## Sus scrofa ESF1 (ESF1 nucleolar pre-rRNA processing protein homolog)

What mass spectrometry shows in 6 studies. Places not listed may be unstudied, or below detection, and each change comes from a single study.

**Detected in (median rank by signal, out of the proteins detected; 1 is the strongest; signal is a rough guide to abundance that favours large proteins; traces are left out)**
- granulosa cells [#1700 of 3700 (2 studies)]
- pancreatic ductal organoids [#3200 of 8300 (1 study)]
- anterior pituitary cells [#3800 of 6400 (1 study)]
- pancreas [#3800 of 6000 (1 study)]
- liver [#3900 of 5600 (1 study)]